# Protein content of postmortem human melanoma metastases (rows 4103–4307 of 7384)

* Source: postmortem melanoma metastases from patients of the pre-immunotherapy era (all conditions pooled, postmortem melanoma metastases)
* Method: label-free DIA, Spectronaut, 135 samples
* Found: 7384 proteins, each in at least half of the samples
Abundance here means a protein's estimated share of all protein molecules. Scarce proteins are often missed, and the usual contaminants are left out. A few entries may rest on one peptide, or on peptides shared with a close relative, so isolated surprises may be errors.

SERF2 (Small EDRK-rich factor 2) [P84101]: 29 ppm, seen in 125 of 135; CPNE2 (Copine-2) [Q96FN4]: 29 ppm, seen in 131 of 135; ADA (Adenosine deaminase) [P00813]: 29 ppm; NUDT6 (Nucleoside diphosphate-linked moiety X motif 6) [P53370]: 29 ppm, seen in 85 of 135; VIRMA (Protein virilizer homolog) [Q69YN4]: 29 ppm, seen in 127 of 135; ANKRD44 (Serine/threonine-protein phosphatase 6 regulatory ankyrin repeat subunit B) [Q8N8A2]: 29 ppm, seen in 134 of 135; YLPM1 (YLP motif-containing protein 1) [P49750]: 29 ppm; DDX31 (ATP-dependent DNA helicase DDX31) [Q9H8H2]: 29 ppm, seen in 120 of 135.
AKT1S1 (Proline-rich AKT1 substrate 1) [Q96B36]: 29 ppm, seen in 132 of 135; TARS2 (Threonine--tRNA ligase, mitochondrial) [Q9BW92]: 29 ppm, seen in 130 of 135; NXT2 (NTF2-related export protein 2) [Q9NPJ8]: 29 ppm, seen in 116 of 135; MEMO1 (Protein MEMO1) [Q9Y316]: 29 ppm; ACSS2 (Acetyl-coenzyme A synthetase, cytoplasmic) [Q9NR19]: 29 ppm; LMAN2L (VIP36-like protein) [Q9H0V9]: 29 ppm, seen in 134 of 135; NT5C (5'(3')-deoxyribonucleotidase, cytosolic type) [Q8TCD5]: 29 ppm, seen in 134 of 135; CHIC2 (Cysteine-rich hydrophobic domain-containing protein 2) [Q9UKJ5]: 29 ppm, seen in 132 of 135.
NUFIP2 (FMR1-interacting protein NUFIP2) [Q7Z417]: 29 ppm, seen in 126 of 135; SLC39A14 (Metal cation symporter ZIP14) [Q15043]: 29 ppm, seen in 125 of 135; VPS18 (Vacuolar protein sorting-associated protein 18 homolog) [Q9P253]: 29 ppm; SPAG7 (Sperm-associated antigen 7) [O75391]: 29 ppm, seen in 133 of 135; GTF3C2 (General transcription factor 3C polypeptide 2) [Q8WUA4]: 29 ppm, seen in 124 of 135; LAMA1 (Laminin subunit alpha-1) [P25391]: 29 ppm, seen in 101 of 135; SLC12A4 (Solute carrier family 12 member 4) [Q9UP95]: 29 ppm, seen in 134 of 135; CDC42BPB (Serine/threonine-protein kinase MRCK beta) [Q9Y5S2]: 29 ppm.
POLR2G (DNA-directed RNA polymerase II subunit RPB7) [P62487]: 29 ppm, seen in 133 of 135; GNE (Bifunctional UDP-N-acetylglucosamine 2-epimerase/N-acetylmannosamine kinase) [Q9Y223]: 29 ppm, seen in 126 of 135; SGPP1 (Sphingosine-1-phosphate phosphatase 1) [Q9BX95]: 29 ppm, seen in 107 of 135; SLC25A40 (Mitochondrial glutathione transporter SLC25A40) [Q8TBP6]: 29 ppm, seen in 124 of 135; ACTR1B (Beta-centractin) [P42025]: 29 ppm; MMS19 (MMS19 nucleotide excision repair protein homolog) [Q96T76]: 29 ppm; TRAPPC5 (Trafficking protein particle complex subunit 5) [Q8IUR0]: 29 ppm, seen in 133 of 135; TXNDC9 (Thioredoxin domain-containing protein 9) [O14530]: 29 ppm, seen in 125 of 135.
ADAM10 (Disintegrin and metalloproteinase domain-containing protein 10) [O14672]: 29 ppm; PLEKHA2 (Pleckstrin homology domain-containing family A member 2) [Q9HB19]: 29 ppm; SERPINA4 (Kallistatin) [P29622]: 29 ppm, seen in 109 of 135; CCNY (Cyclin-Y) [Q8ND76]: 29 ppm, seen in 127 of 135; PALM (Paralemmin-1) [O75781]: 29 ppm, seen in 118 of 135; COMMD4 (COMM domain-containing protein 4) [Q9H0A8]: 29 ppm; EXOC5 (Exocyst complex component 5) [O00471]: 29 ppm; UCKL1 (Uridine-cytidine kinase-like 1) [Q9NWZ5]: 29 ppm, seen in 121 of 135.
NT5C2 (Cytosolic purine 5'-nucleotidase) [P49902]: 29 ppm; THOC6 (THO complex subunit 6) [Q86W42]: 29 ppm; PDLIM2 (PDZ and LIM domain protein 2) [Q96JY6]: 29 ppm, seen in 130 of 135; SYNPO (Synaptopodin) [Q8N3V7]: 29 ppm, seen in 126 of 135; CWC15 (Spliceosome-associated protein CWC15 homolog) [Q9P013]: 29 ppm, seen in 104 of 135; RALGAPB (Ral GTPase-activating protein subunit beta) [Q86X10]: 29 ppm, seen in 134 of 135; CTPS2 (CTP synthase 2) [Q9NRF8]: 29 ppm, seen in 133 of 135; PTPN12 (Tyrosine-protein phosphatase non-receptor type 12) [Q05209]: 29 ppm.
MCAT (Malonyl-CoA-acyl carrier protein transacylase, mitochondrial) [Q8IVS2]: 29 ppm, seen in 120 of 135; PHKA2 (Phosphorylase b kinase regulatory subunit alpha, liver isoform) [P46019]: 29 ppm, seen in 123 of 135; RBPJ (Recombining binding protein suppressor of hairless) [Q06330]: 28 ppm, seen in 123 of 135; PARN (Poly(A)-specific ribonuclease PARN) [O95453]: 28 ppm, seen in 129 of 135; VAMP2 (Vesicle-associated membrane protein 2) [P63027]: 28 ppm, seen in 100 of 135; RWDD1 (RWD domain-containing protein 1) [Q9H446]: 28 ppm, seen in 131 of 135; MAP3K6 (Mitogen-activated protein kinase kinase kinase 6) [O95382]: 28 ppm, seen in 101 of 135; CACNA2D1 (Voltage-dependent calcium channel subunit alpha-2/delta-1) [P54289]: 28 ppm, seen in 130 of 135.
PAPOLA (Poly(A) polymerase alpha) [P51003]: 28 ppm, seen in 134 of 135; VPS26C (Vacuolar protein sorting-associated protein 26C) [O14972]: 28 ppm; LGALSL (Galectin-related protein) [Q3ZCW2]: 28 ppm, seen in 125 of 135; PIGBOS1 (Protein PIGBOS1) [A0A0B4J2F0]: 28 ppm, seen in 93 of 135; VPS11 (Vacuolar protein sorting-associated protein 11 homolog) [Q9H270]: 28 ppm; RPAP3 (RNA polymerase II-associated protein 3) [Q9H6T3]: 28 ppm, seen in 133 of 135; CYTH1 (Cytohesin-1) [Q15438]: 28 ppm, seen in 134 of 135; SYVN1 (E3 ubiquitin-protein ligase synoviolin) [Q86TM6]: 28 ppm, seen in 127 of 135.
HOOK3 (Protein Hook homolog 3) [Q86VS8]: 28 ppm; ATG16L1 (Autophagy-related protein 16-1) [Q676U5]: 28 ppm, seen in 134 of 135; SMC4 (Structural maintenance of chromosomes protein 4) [Q9NTJ3]: 28 ppm, seen in 133 of 135; YIPF5 (Protein YIPF5) [Q969M3]: 28 ppm, seen in 116 of 135; ALG3 (Dol-P-Man:Man(5)GlcNAc(2)-PP-Dol alpha-1,3-mannosyltransferase) [Q92685]: 28 ppm, seen in 133 of 135; XAB2 (Pre-mRNA-splicing factor SYF1) [Q9HCS7]: 28 ppm, seen in 124 of 135; MPC1 (Mitochondrial pyruvate carrier 1) [Q9Y5U8]: 28 ppm, seen in 101 of 135; ZNRD2 (Protein ZNRD2) [O60232]: 28 ppm.
CLIP2 (CAP-Gly domain-containing linker protein 2) [Q9UDT6]: 28 ppm, seen in 133 of 135; CSRP2 (Cysteine and glycine-rich protein 2) [Q16527]: 28 ppm, seen in 133 of 135; FAM136A (Protein FAM136A) [Q96C01]: 28 ppm, seen in 132 of 135; C1orf122 (Uncharacterized protein C1orf122) [Q6ZSJ8]: 28 ppm, seen in 118 of 135; REEP6 (Receptor expression-enhancing protein 6) [Q96HR9]: 28 ppm, seen in 93 of 135; IRF2BPL (Probable E3 ubiquitin-protein ligase IRF2BPL) [Q9H1B7]: 28 ppm; PLXND1 (Plexin-D1) [Q9Y4D7]: 28 ppm, seen in 134 of 135; COG7 (Conserved oligomeric Golgi complex subunit 7) [P83436]: 28 ppm, seen in 134 of 135.
PHC2 (Polyhomeotic-like protein 2) [Q8IXK0]: 28 ppm, seen in 134 of 135; LAMA5 (Laminin subunit alpha-5) [O15230]: 28 ppm; C18orf32 (UPF0729 protein C18orf32) [Q8TCD1]: 28 ppm, seen in 97 of 135; SNTB2 (Beta-2-syntrophin) [Q13425]: 28 ppm; GNAO1 (Guanine nucleotide-binding protein G(o) subunit alpha) [P09471]: 28 ppm, seen in 100 of 135; OSBPL8 (Oxysterol-binding protein-related protein 8) [Q9BZF1]: 28 ppm; APOBEC3C (DNA dC->dU-editing enzyme APOBEC-3C) [Q9NRW3]: 28 ppm; VWA1 (von Willebrand factor A domain-containing protein 1) [Q6PCB0]: 28 ppm.
ARAF (Serine/threonine-protein kinase A-Raf) [P10398]: 28 ppm; SLC44A2 (Choline transporter-like protein 2) [Q8IWA5]: 28 ppm, seen in 131 of 135; YARS2 (Tyrosine--tRNA ligase, mitochondrial) [Q9Y2Z4]: 28 ppm, seen in 133 of 135; RING1 (E3 ubiquitin-protein ligase RING1) [Q06587]: 28 ppm, seen in 131 of 135; NBEA (Neurobeachin) [Q8NFP9]: 28 ppm, seen in 122 of 135; UQCC1 (Ubiquinol-cytochrome c reductase complex assembly factor 1) [Q9NVA1]: 28 ppm, seen in 123 of 135; PCID2 (PCI domain-containing protein 2) [Q5JVF3]: 28 ppm; AGO2 (Protein argonaute-2) [Q9UKV8]: 28 ppm.
AFMID (Kynurenine formamidase) [Q63HM1]: 28 ppm, seen in 96 of 135; RFC3 (Replication factor C subunit 3) [P40938]: 28 ppm, seen in 132 of 135; RAI14 (Ankycorbin) [Q9P0K7]: 28 ppm; PPL (Periplakin) [O60437]: 28 ppm, seen in 105 of 135; GTPBP1 (GTP-binding protein 1) [O00178]: 28 ppm; MRPS31 (Small ribosomal subunit protein mS31) [Q92665]: 28 ppm, seen in 132 of 135; PAAF1 (Proteasomal ATPase-associated factor 1) [Q9BRP4]: 28 ppm, seen in 132 of 135; HDDC3 (Guanosine-3',5'-bis(diphosphate) 3'-pyrophosphohydrolase MESH1) [Q8N4P3]: 28 ppm, seen in 130 of 135.
RPE (Ribulose-phosphate 3-epimerase) [Q96AT9]: 28 ppm; GSTT2B (Glutathione S-transferase theta-2B) [P0CG30]: 28 ppm, seen in 89 of 135; FIG4 (Polyphosphoinositide phosphatase) [Q92562]: 28 ppm, seen in 127 of 135; MAPK9 (Mitogen-activated protein kinase 9) [P45984]: 28 ppm, seen in 128 of 135; HSPA13 (Heat shock 70 kDa protein 13) [P48723]: 28 ppm, seen in 133 of 135; BLOC1S5 (Biogenesis of lysosome-related organelles complex 1 subunit 5) [Q8TDH9]: 28 ppm, seen in 132 of 135; DVL3 (Segment polarity protein dishevelled homolog DVL-3) [Q92997]: 28 ppm, seen in 116 of 135; MCRS1 (Microspherule protein 1) [Q96EZ8]: 28 ppm, seen in 116 of 135.
THOC3 (THO complex subunit 3) [Q96J01]: 28 ppm, seen in 131 of 135; STX8 (Syntaxin-8) [Q9UNK0]: 28 ppm; STARD7 (StAR-related lipid transfer protein 7, mitochondrial) [Q9NQZ5]: 28 ppm, seen in 110 of 135; CLYBL (Citramalyl-CoA lyase, mitochondrial) [Q8N0X4]: 28 ppm, seen in 119 of 135; NOP16 (Nucleolar protein 16) [Q9Y3C1]: 28 ppm, seen in 132 of 135; MGME1 (Mitochondrial genome maintenance exonuclease 1) [Q9BQP7]: 28 ppm, seen in 123 of 135; POLR2B (DNA-directed RNA polymerase II subunit RPB2) [P30876]: 28 ppm; MTA3 (Metastasis-associated protein MTA3) [Q9BTC8]: 28 ppm, seen in 134 of 135.
CRNKL1 (Crooked neck-like protein 1) [Q9BZJ0]: 28 ppm, seen in 133 of 135; RFT1 (Man(5)GlcNAc(2)-PP-dolichol translocation protein RFT1) [Q96AA3]: 28 ppm, seen in 132 of 135; CDC42BPA (Serine/threonine-protein kinase MRCK alpha) [Q5VT25]: 28 ppm, seen in 131 of 135; GIPC2 (PDZ domain-containing protein GIPC2) [Q8TF65]: 28 ppm, seen in 97 of 135; ITPRID2 (Protein ITPRID2) [P28290]: 28 ppm, seen in 132 of 135; GGA1 (ADP-ribosylation factor-binding protein GGA1) [Q9UJY5]: 28 ppm, seen in 134 of 135; GTF3C5 (General transcription factor 3C polypeptide 5) [Q9Y5Q8]: 28 ppm, seen in 134 of 135; STX16 (Syntaxin-16) [O14662]: 28 ppm, seen in 134 of 135.
TAOK2 (Serine/threonine-protein kinase TAO2) [Q9UL54]: 28 ppm, seen in 132 of 135; EXOC6B (Exocyst complex component 6B) [Q9Y2D4]: 28 ppm, seen in 134 of 135; TUBB1 (Tubulin beta-1 chain) [Q9H4B7]: 28 ppm, seen in 113 of 135; CASK (Peripheral plasma membrane protein CASK) [O14936]: 28 ppm; WARS2 (Tryptophan--tRNA ligase, mitochondrial) [Q9UGM6]: 28 ppm, seen in 123 of 135; GTF3C4 (General transcription factor 3C polypeptide 4) [Q9UKN8]: 28 ppm, seen in 130 of 135; THEM4 (Acyl-coenzyme A thioesterase THEM4) [Q5T1C6]: 28 ppm, seen in 123 of 135; F11R (Junctional adhesion molecule A) [Q9Y624]: 28 ppm, seen in 132 of 135.
ARFGAP3 (ADP-ribosylation factor GTPase-activating protein 3) [Q9NP61]: 28 ppm; PLBD1 (Phospholipase B-like 1) [Q6P4A8]: 28 ppm, seen in 129 of 135; ERGIC2 (Endoplasmic reticulum-Golgi intermediate compartment protein 2) [Q96RQ1]: 28 ppm, seen in 123 of 135; MRPS9 (Small ribosomal subunit protein uS9m) [P82933]: 28 ppm; CLUH (Clustered mitochondria protein homolog) [O75153]: 28 ppm; LPCAT1 (Lysophosphatidylcholine acyltransferase 1) [Q8NF37]: 28 ppm, seen in 131 of 135; RXRB (Retinoic acid receptor RXR-beta) [P28702]: 28 ppm, seen in 125 of 135; ABCF3 (ATP-binding cassette sub-family F member 3) [Q9NUQ8]: 28 ppm.
DCAKD (Dephospho-CoA kinase domain-containing protein) [Q8WVC6]: 28 ppm, seen in 129 of 135; BLOC1S3 (Biogenesis of lysosome-related organelles complex 1 subunit 3) [Q6QNY0]: 27 ppm, seen in 132 of 135; NCAM1 (Neural cell adhesion molecule 1) [P13591]: 27 ppm, seen in 108 of 135; ZNF638 (Zinc finger protein 638) [Q14966]: 27 ppm, seen in 134 of 135; COL8A1 (Collagen alpha-1(VIII) chain) [P27658]: 27 ppm, seen in 110 of 135; OVCA2 (Esterase OVCA2) [Q8WZ82]: 27 ppm, seen in 133 of 135; PLPP1 (Phospholipid phosphatase 1) [O14494]: 27 ppm, seen in 123 of 135; ZC3HC1 (Zinc finger C3HC-type protein 1) [Q86WB0]: 27 ppm, seen in 133 of 135.
MOSPD2 (Motile sperm domain-containing protein 2) [Q8NHP6]: 27 ppm, seen in 134 of 135; STK25 (Serine/threonine-protein kinase 25) [O00506]: 27 ppm, seen in 124 of 135; OLFM4 (Olfactomedin-4) [Q6UX06]: 27 ppm, seen in 89 of 135; CREG1 (Protein CREG1) [O75629]: 27 ppm, seen in 113 of 135; TSC2 (Tuberin) [P49815]: 27 ppm, seen in 119 of 135; TOR3A (Torsin-3A) [Q9H497]: 27 ppm, seen in 126 of 135; SLC31A1 (High affinity copper uptake protein 1) [O15431]: 27 ppm, seen in 120 of 135; THNSL1 (Threonine synthase-like 1) [Q8IYQ7]: 27 ppm, seen in 122 of 135.
COMMD2 (COMM domain-containing protein 2) [Q86X83]: 27 ppm, seen in 133 of 135; STX5 (Syntaxin-5) [Q13190]: 27 ppm, seen in 132 of 135; PPP1R9A (Neurabin-1) [Q9ULJ8]: 27 ppm, seen in 119 of 135; WDR44 (WD repeat-containing protein 44) [Q5JSH3]: 27 ppm; SETD7 (Histone-lysine N-methyltransferase SETD7) [Q8WTS6]: 27 ppm, seen in 130 of 135; NRF1 (Nuclear respiratory factor 1) [Q16656]: 27 ppm, seen in 122 of 135; WDR37 (WD repeat-containing protein 37) [Q9Y2I8]: 27 ppm; UNC119 (Protein unc-119 homolog A) [Q13432]: 27 ppm, seen in 122 of 135.
DHX35 (Probable ATP-dependent RNA helicase DHX35) [Q9H5Z1]: 27 ppm, seen in 106 of 135; KCMF1 (E3 ubiquitin-protein ligase KCMF1) [Q9P0J7]: 27 ppm, seen in 134 of 135; RABAC1 (Prenylated Rab acceptor protein 1) [Q9UI14]: 27 ppm, seen in 119 of 135; CLASP2 (CLIP-associating protein 2) [O75122]: 27 ppm, seen in 134 of 135; RRM2 (Ribonucleoside-diphosphate reductase subunit M2) [P31350]: 27 ppm, seen in 111 of 135; DOCK1 (Dedicator of cytokinesis protein 1) [Q14185]: 27 ppm, seen in 134 of 135; ZNF598 (E3 ubiquitin-protein ligase ZNF598) [Q86UK7]: 27 ppm, seen in 126 of 135; NBN (Nibrin) [O60934]: 27 ppm, seen in 127 of 135.
ELMO2 (Engulfment and cell motility protein 2) [Q96JJ3]: 27 ppm; TSR1 (Pre-rRNA-processing protein TSR1 homolog) [Q2NL82]: 27 ppm, seen in 132 of 135; ALDH8A1 (2-aminomuconic semialdehyde dehydrogenase) [Q9H2A2]: 27 ppm, seen in 79 of 135; ALG11 (GDP-Man:Man(3)GlcNAc(2)-PP-Dol alpha-1,2-mannosyltransferase) [Q2TAA5]: 27 ppm, seen in 132 of 135; GYG2 (Glycogenin-2) [O15488]: 27 ppm, seen in 102 of 135; CEBPB (CCAAT/enhancer-binding protein beta) [P17676]: 27 ppm, seen in 120 of 135; XIAP (E3 ubiquitin-protein ligase XIAP) [P98170]: 27 ppm, seen in 121 of 135; STX3 (Syntaxin-3) [Q13277]: 27 ppm, seen in 131 of 135.
DGAT1 (Diacylglycerol O-acyltransferase 1) [O75907]: 27 ppm, seen in 125 of 135; MT-ND5 (NADH-ubiquinone oxidoreductase chain 5) [P03915]: 27 ppm, seen in 134 of 135; NT5DC3 (5'-nucleotidase domain-containing protein 3) [Q86UY8]: 27 ppm, seen in 121 of 135; MELTF (Melanotransferrin) [P08582]: 27 ppm, seen in 95 of 135; CHAMP1 (Chromosome alignment-maintaining phosphoprotein 1) [Q96JM3]: 27 ppm, seen in 132 of 135; GALT (Galactose-1-phosphate uridylyltransferase) [P07902]: 27 ppm, seen in 133 of 135; WDR75 (WD repeat-containing protein 75) [Q8IWA0]: 27 ppm, seen in 126 of 135; SHPK (Sedoheptulokinase) [Q9UHJ6]: 27 ppm, seen in 131 of 135.
SYAP1 (Synapse-associated protein 1) [Q96A49]: 27 ppm, seen in 134 of 135; MIA2 (Melanoma inhibitory activity protein 2) [Q96PC5]: 27 ppm, seen in 133 of 135; SLAIN2 (SLAIN motif-containing protein 2) [Q9P270]: 27 ppm, seen in 124 of 135; ANKMY2 (Ankyrin repeat and MYND domain-containing protein 2) [Q8IV38]: 27 ppm, seen in 133 of 135; FRG1 (Protein FRG1) [Q14331]: 27 ppm, seen in 134 of 135; THOC5 (THO complex subunit 5) [Q13769]: 27 ppm, seen in 123 of 135; PDLIM4 (PDZ and LIM domain protein 4) [P50479]: 27 ppm, seen in 110 of 135; DENND10 (DENN domain-containing protein 10) [Q8TCE6]: 27 ppm.
EXOC2 (Exocyst complex component 2) [Q96KP1]: 27 ppm; UBE2E2 (Ubiquitin-conjugating enzyme E2 E2) [Q96LR5]: 27 ppm, seen in 134 of 135; FMNL2 (Formin-like protein 2) [Q96PY5]: 27 ppm, seen in 127 of 135; PDS5B (Sister chromatid cohesion protein PDS5 homolog B) [Q9NTI5]: 27 ppm; STRN4 (Striatin-4) [Q9NRL3]: 27 ppm, seen in 134 of 135.